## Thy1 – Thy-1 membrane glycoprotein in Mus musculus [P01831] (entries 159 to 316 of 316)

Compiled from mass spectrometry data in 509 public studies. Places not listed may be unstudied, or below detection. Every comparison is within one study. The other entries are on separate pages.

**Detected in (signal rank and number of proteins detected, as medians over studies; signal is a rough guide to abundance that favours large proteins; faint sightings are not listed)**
• heart left ventricle  no. 3400 of 5100 (2 studies, 3300 to 3400)
• colon epithelial cells  no. 4200 of 6800 (1 study)
• mammary xenograft tumor (Homo sapiens with Mus musculus)  no. 4600 of 8100 (1 study)
• intestinal epithelial cells  no. 4500 of 7300 (1 study)
• diaphragm  no. 4100 of 6100 (1 study)
• kidney glomerulus  no. 5100 of 8800 (1 study)
• spinal cord stem cell cultures  no. 5200 of 7700 (1 study)

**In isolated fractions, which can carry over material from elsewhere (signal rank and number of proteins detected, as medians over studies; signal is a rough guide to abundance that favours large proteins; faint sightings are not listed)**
• induced regulatory T cells, cell surface  no. 2 of 2400 (1 study)
• T-cell blasts, T-cell immunological synaptosomes  no. 7 of 3300 (1 study)
• T cells, extracellular vesicles  no. 5 of 620 (1 study)
• brain, extracellular vesicles  no. 9 of 1700 (4 studies, 2 to 12)
• striatum, extracellular vesicles  no. 7 of 790 (1 study)
• brain and spinal cord, myelin  no. 17 of 4400 (1 study)
• inferior colliculus, synaptosome-enriched P2 fraction  no. 18 of 4700 (1 study)
• hippocampus, P2 membrane fraction  no. 23 of 2900 (1 study)
• cortical neuron neurites, neurites  no. 33 of 4500 (1 study)
• cytotoxic T cells, extracellular vesicles  no. 16 of 1100 (2 studies, 4 to 28)
• cerebral cortex, cytosol  no. 46 of 8200 (1 study)
• hippocampus, synaptosomes  no. 34 of 3900 (6 studies, 15 to 710)
• cortical neuron soma, soma  no. 47 of 5800 (1 study)
• hippocampus, cytosol  no. 65 of 7800 (1 study)
• T-cell blasts, exosomes  no. 47 of 3100 (1 study)
• brain, synaptosomes  no. 46 of 1800 (1 study)
• sciatic nerve, myelin  no. 37 of 1000 (1 study)
• synaptosomes  no. 64 of 2300 (2 studies, 56 to 73)
• brain, myelin  no. 34 of 640 (5 studies, 30 to 260)
• hippocampus, synaptic membranes  no. 75 of 2900 (1 study)
• striatum synaptosomes, synaptosomes  no. 80 of 2500 (1 study)
• tail tendon, soluble fraction  no. 84 of 2600 (1 study)
• prefrontal cortex, synaptic membranes  no. 97 of 3100 (1 study)
• cerebellum, synaptic membranes  no. 110 of 3000 (1 study)
• cerebellar neurons, axons  no. 71 of 1100 (1 study)
• cortical neurons, membranes  no. 110 of 1900 (1 study)
• striatum, synaptic membranes  no. 150 of 2700 (2 studies, 64 to 230)
• brain microvessels, microvascular fragments  no. 290 of 9100 (1 study)
• brain, mitochondria  no. 160 of 2400 (3 studies, 99 to 500)
• cortical neurons, axons  no. 110 of 1100 (1 study)
• striatum, synaptosomes  no. 230 of 4300 (2 studies)
• tail tendon, high salt/SDS extract  no. 120 of 1100 (1 study)
• prostate dorsolateral lobe, extracellular matrix  no. 130 of 1200 (1 study)
• brain, mitochondrial-derived vesicles  no. 77 of 330 (1 study)
• cerebral cortex, synaptosomes  no. 350 of 6400 (2 studies, 14 to 690)
• mouse embryonic fibroblasts, extracellular vesicles  no. 82 of 280 (1 study)
• brain, synaptoneurosomes  no. 330 of 4300 (1 study)
• spinal cord, insoluble fraction  no. 310 of 3800 (1 study)
• pancreas, extracellular matrix-enriched fraction  no. 190 of 1200 (1 study)
• striatum, synaptic mitochondria  no. 180 of 1000 (1 study)
• brain, synaptic vesicles  no. 350 of 3100 (1 study)
• retina, membranes  no. 330 of 2600 (2 studies, 160 to 500)
• brain, membranes  no. 410 of 3900 (3 studies, 31 to 800)
• cerebral cortex, synaptic fraction  no. 280 of 1700 (1 study)
• cerebral cortex, synaptic membranes  no. 240 of 1100 (1 study)
• adipocytes, extracellular vesicles  no. 300 of 1800 (1 study)
• hippocampus, FACS-sorted mossy fiber synaptosomes  no. 430 of 2400 (1 study)
• embryonic fibroblasts, membranes  no. 550 of 3700 (1 study)
• hippocampus, autophagic vesicles  no. 410 of 1800 (1 study)
• astrocytes, culture medium  no. 570 of 3400 (1 study)
• frontal cortex, synaptosomes  no. 590 of 3100 (1 study)
• forebrain, integral membranes  no. 470 of 1900 (1 study)
• cerebral cortex, synaptoneurosomes  no. 830 of 5500 (2 studies, 88 to 1600)
• dental epithelium, nucleus  no. 530 of 2000 (1 study)
• gonadal white adipocytes, culture medium  no. 1100 of 6900 (1 study)
• hepatic stellate cells, membranes  no. 860 of 3900 (1 study)
• lung, nuclear extract  no. 1200 of 7400 (1 study)
• brain, nucleus  no. 820 of 3100 (1 study)
• heart, membranes  no. 770 of 2700 (1 study)
• primary myoblasts, cytoplasm  no. 1000 of 3800 (1 study)
• bone marrow, membranes  no. 2400 of 8500 (1 study)

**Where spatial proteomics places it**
• plasma membrane  E14TG2a cells

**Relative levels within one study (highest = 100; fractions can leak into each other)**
• telencephalon 100, cerebellum 51, lung 34, heart 29, down to spleen 23
• brain 100, liver 15, kidney 12
• thymus 100, spleen 14, lung 1
• microglia 100, cultured microglia 8
• brain 100, liver 37, kidney 27
• brain 100, large intestine 5, stomach 4, subcutaneous white adipose tissue 2, down to lung 1
• dorsal spinal cord 100, dorsal root ganglion 20, sciatic nerve 13, paw skin 9

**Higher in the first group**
• Myc knockout vs control, in splenic follicular B cells from mice, sorted and activated in culture with anti-IgM and IL-4 for 24 h: 2.3-fold (n=3)
• angiotensin II infusion vs saline, in aorta segments of adult male Ldlr-/- mice: 2.7-fold (n=48)
• angiotensin II infusion vs no angiotensin II, in control mice, in whole aorta of Srf-floxed mice treated with tamoxifen: 1.7-fold (n=6)
• LPS and IL-4 (24 h) vs naive, in CD19+ B cells sorted from lymph nodes of adult C57BL/6 mice: 1.7-fold (n=3)
• anti-CD40 (40 h) vs naive, in B cells purified from lymph nodes of adult C57BL/6 mice: 2-fold (n=3)
• anti-CD40 + IL-4 (40 h) vs naive, in B cells purified from lymph nodes of adult C57BL/6 mice: 14-fold (n=3)
• 4 weeks vs 1 week of age, in brain of C57BL/6J mice: 5.2-fold (n=9)
• pexidartinib (PLX3397) microglia depletion vs untreated control, in cerebrospinal fluid of 3-month-old C57BL/6J mice: 2.6-fold (n=9)
• DSS-induced colitis vs healthy control, in colon of adult C57BL/6 mice: 1.5-fold (n=2)
• CYLD-deficient vs wild-type, day 3 of reprogramming, in mouse embryonic fibroblasts and early iPSC colonies during reprogramming with Yamanaka factors: 4.5-fold (n=3)
• CYLD-deficient vs wild-type, day 4 of reprogramming, in mouse embryonic fibroblasts and early iPSC colonies during reprogramming with Yamanaka factors: 1.8-fold (n=3)
• Clpp knockout vs control, both with non-targeting siRNA, in immortalized mouse embryonic fibroblasts: quantified only in CLPP KO (n=3)
• Clpp knockout plus Lonp1 knockdown vs control, in immortalized mouse embryonic fibroblasts: quantified only in CLPP KO + LONP1 KD (n=3)
• Dmxl1 and Dmxl2 double knockout vs control sgRNA, in conditioned Opti-MEM medium (secretome) of doxycycline-induced Cas9 mouse embryonic fibroblasts: quantified only in Dmxl1/2 DKO (n=5)
• 48 h of epiblast-like cell induction vs untreated, in mouse embryonic stem cells (E14TG2a) differentiated towards epiblast-like cells: quantified only in 48 h (n=4)
• 4 weeks high-fat diet then 4 weeks chow vs 8 weeks regular chow, in epididymal visceral white adipose tissue of mice: 3.2-fold (n=5)
• 48 h vs 0 h, in mouse embryonic stem cell-derived gastruloids: 1.7-fold (n=3)
• 72 h vs 0 h, in mouse embryonic stem cell-derived gastruloids: 1.5-fold (n=3)
• medium from Atg7 knockout adipocytes vs medium from wild type adipocytes, both on high-fat diet, in medium conditioned for 24 h by gonadal white adipose tissue adipocytes from high-fat-diet-fed mice: 1.5-fold (n=4)
• unilateral ureteral obstruction vs sham operation, in kidney of adult mice: quantified only in UUO (n=5)
• Pkd1nl/nl vs wild type, in extracted fraction of kidneys from mice: 9.6-fold (n=4)
• liver-specific Uox knockout vs control, in kidney of mice with hepatocyte-specific Uox deletion and control mice: 4.6-fold (n=6)
• hepatocyte Tsc1 knockout with RagA GTP vs wild type, in livers of adult female mice after 24 h fasting: 2.7-fold (n=4)
• liver-specific Lonp1 knockout vs wild type, in liver of mice: 1.6-fold (n=3)
• bleomycin vs saline, in Vcan heterozygous mice, in lung tissue of mice: 2.1-fold (n=3)
• 32 °C vs 37 °C, both in 350 mOsm/l medium, in quiescent primary lung fibroblasts from mice, grown to confluence in culture: 2-fold (n=2)
• day 21 vs day 7 of osteogenic differentiation, in matrix vesicles isolated from extracellular matrix of MC3T3-E1 mouse osteoblast cultures: 3.5-fold (n=3)
• monocytic MDSC vs TAM, in purified monocytic myeloid-derived suppressor cells differentiated ex vivo from bone marrow of C57BL/6 mice vs ex vivo differentiated bone marrow-derived myeloid cells of C57BL/6 mice cultured in B16F0-MCSF conditioned medium: 9.2-fold (n=3)
• beta-cell Vps41 knockout vs floxed control, in pancreatic islets of female mice: 3.1-fold (n=3)
• high-fat diet, L-NAME and chronic hypoxia vs standard chow diet, in right ventricle of adult mice: 1.5-fold (n=4)
• chronic hypoxia added to high-fat diet and L-NAME vs high-fat diet and L-NAME alone, in right ventricle of adult mice: 1.5-fold (n=5)
• 4 weeks vs 1 week of age, in spleen of C57BL/6J mice: 4.1-fold (n=10)
• proximal tubule megalin deletion vs Cre-negative control, before cardiac arrest and CPR, in 24 h urine collections from adult LRP2(fl/fl);apoE-Cre mice: 14-fold (n=2)

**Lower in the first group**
• activated vs naive, in primary B cells from mouse lymph nodes: 2.1-fold (n=3)
• anti-IgM + IL-4 (40 h) vs naive, in B cells purified from lymph nodes of adult C57BL/6 mice: quantified only in naive (n=3)
• methyl beta-cyclodextrin (24 h) vs vehicle, in membrane fraction of bone marrow cells from INR leukemic mice cultured ex vivo: 1.6-fold (n=3)
• Compound 27 Elovl1 inhibitor (5 days) vs vehicle, in cytoplasmic fraction of bone marrow cells from INR leukemic mice co-cultured with bone marrow endothelial cells: 6.5-fold (n=3)
• Compound 27 Elovl1 inhibitor (7 days) vs vehicle, in membrane fraction of bone marrow cells from INR leukemic mice co-cultured with bone marrow endothelial cells: 7.3-fold (n=3)
• CD3/CD28 stimulation for 48 h vs not stimulated, Foxk1 knockout, in CD8+ T cells from wild-type mice: 1.9-fold (n=4)
• A30P alpha-synuclein transgenic vs wild type, at 18 months of age, in cerebrospinal fluid of mice: 1.8-fold (n=6)
• 18 months vs 3 months of age, A30P transgenic, in cerebrospinal fluid of mice: 1.6-fold (n=6)
• DSS colitis day 80 vs healthy, in decellularized extracellular matrix of colon from mice: 2.1-fold (n=5)
• day 3 vs day 0 of reprogramming, wild-type, in mouse embryonic fibroblasts and early iPSC colonies during reprogramming with Yamanaka factors: 5.6-fold (n=3)
• 120 h vs 0 h, in mouse embryonic stem cell-derived gastruloids: 2.3-fold (n=3)
• wild-type Citrobacter rodentium infection vs uninfected, in intestinal epithelial cells isolated from the colon of mice: 1.3-fold (n=2)
• 4 weeks vs 1 week of age, in kidney of C57BL/6J mice: 3.2-fold (n=10)
• 24 h activation with anti-CD3/CD28 vs resting, young mice, in naive CD4+ T cells purified from spleens of mice: 2.2-fold (n=3)
• 24 h 2D culture of primary hepatocytes vs whole liver, in primary hepatocytes isolated from liver of adult male C57BL/6NTac mice and 2D-cultured vs liver of adult male C57BL/6NTac mice: quantified only in Liver (n=8)
• imiquimod with vehicle gel vs vehicle gel only, in back skin of adult mice: 1.7-fold (n=6)
• activated (CD11a-positive) vs control (CD11a-negative) CD4+ T cells, in wild-type mice, in flow-sorted splenic CD4+ T cells from Plasmodium chabaudi-infected mice at day 6 of infection: 1.8-fold (n=3)

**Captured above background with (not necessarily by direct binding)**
• lock-HRP conjugate vs unlinked lock and HRP mixture, on pMHC N4 probes, in streptavidin pull-downs of biotin-tagged proteins from OT-1 CD8+ T cells on DNA tension probe surfaces presenting pMHC N4: 5.2-fold (n=3)
• photosensitizer compound 2 vs control compound, in cerebellum homogenates of 5-week-old mice: 5.9-fold (n=3)
• light irradiation (100 mA) vs no light, in biotin-labeled proteins enriched from mouse cerebellum after in vivo photo-proximity labeling with GRID2 nanobody Nb381-DBF and labeling reagent 1: 7.6-fold (n=2)
• light irradiation (100 mA) vs no light, in biotin-labeled proteins enriched from mouse cerebellum after in vivo photo-proximity labeling with GRID2 nanobody Nb381-DBF and labeling reagent 2: 5.2-fold (n=2)
• light irradiation (50 mA) vs 0 mA, in biotin-labeled proteins enriched from mouse cerebellum after in vivo photo-proximity labeling with GRID2 nanobody Nb381-DBF and labeling reagent 2: 7.4-fold (n=2)
• light irradiation (100 mA) vs no light, in biotin-labeled proteins enriched from mouse cerebellum after in vivo photo-proximity labeling with GRID2 nanobody Nb381-DBF and labeling reagent 3 (Hyd-PEG4-dBt): 3.3-fold (n=2)
• Nb381-DBF (GRID2-targeted) vs MBF-COOH photosensitizer, in biotin-labeled proteins enriched from mouse cerebellum after in vivo photo-proximity labeling with labeling reagent 2: 6-fold (n=2)
• HDAC6 pull-down in wild-type vs HDAC6 knockout cells, both infected with influenza A virus, in anti-HDAC6 pull-downs from mouse fibroblast cells: 14-fold (n=3)
• anti-IgLON5 antibody-induced IgLON5 cluster proximity labeling vs control IgG labeling, in primary hippocampal neurons from wild-type neonatal mice cultured to DIV12, biotinylated by antibody-guided proximity labeling: 24-fold (n=4)
• B2 SINE 5' fragment RNA pull-down vs biotin-only pull-down, in sciatic nerve axoplasm of mice, pulled down with biotinylated RNA: 2.9-fold (n=3)
• B2 SINE 3' fragment RNA pull-down vs biotin-only pull-down, in sciatic nerve axoplasm of mice, pulled down with biotinylated RNA: 2.5-fold (n=3)

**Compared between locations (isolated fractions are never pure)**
• brain capillary fraction vs whole brain lysate, in Mus musculus: 8.8-fold lower (n=4)
• isolated brain endothelial cells vs full brain tissue, in Mus musculus: 10-fold lower (n=4)
• cTECs vs mTECs, in Mus musculus: 1.4-fold higher (n=3)
• dorsal spinal cord vs dorsal root ganglia, in Mus musculus: 4.9-fold higher (n=6)
• villi vs crypts, both pair-fed, in Mus musculus: 1.7-fold lower (n=7)
• kidney vs brain, in Mus musculus: 8.5-fold lower (n=2)
• kidney vs brain, in Mus musculus: 3.8-fold lower (n=2)
• liver vs brain, in Mus musculus: 6.8-fold lower (n=2)
• liver vs brain, in Mus musculus: 2.7-fold lower (n=2)
• lung vs liver, ZT7, in Mus musculus nuclear extract: quantified only in Lung ZT7 (n=3)
• lung vs liver, ZT10, in Mus musculus nuclear extract: 9.5-fold higher (n=3)
• pDC vs cDC2, in Mus musculus: 3-fold lower (n=4)
• right atrium vs right ventricle, in heart tissue of mice: 1.8-fold lower (n=3)
• TIS vs parental cell lysate, in Mus musculus T-cell blasts: 35-fold higher (n=3)
• exosomes vs parental cell lysate, in Mus musculus T-cell blasts: 14-fold higher (n=3)
• TIS vs parental cell lysate, in Mus musculus T-cell blasts: 9.1-fold higher (n=3)
• exosomes vs parental cell lysate, in Mus musculus T-cell blasts: 24-fold higher (n=3)
• CD8+ vs CD4+ T-cell blast lysate, in Mus musculus T-cell blasts: 2-fold higher (n=3)
• telencephalon vs cerebellum, in Mus musculus: 1.9-fold higher (n=4)
• tendon vs muscle-tendon junction, in soleus muscle of mice, dissected into parts: 8.5-fold higher (n=4)
• thymus vs spleen, in Mus musculus: 6.2-fold higher (n=3)